## RHTO_04447 (Phenylalanyl-tRNA synthetase alpha chain), Rhodotorula toruloides

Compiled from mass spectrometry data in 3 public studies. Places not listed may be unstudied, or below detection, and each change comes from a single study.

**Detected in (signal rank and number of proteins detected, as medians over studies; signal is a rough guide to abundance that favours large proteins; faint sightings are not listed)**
  cultured cells	no. 820 of 2800 (3 studies, 750 to 900)

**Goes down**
  Rhodotorula toruloides CBS 14 cells grown in batch bioreactor cultures under nitrogen limitation; xylose vs glucose as sole carbon source: 2x (n=3)
  Rhodotorula toruloides cells grown on xylose in batch bioreactors; 120 h stationary phase vs 48 h exponential phase: 1.7x (n=3)
  Rhodotorula toruloides cells grown on xylose in batch bioreactors; 168 h late stationary phase vs 48 h exponential phase: 1.9x (n=3)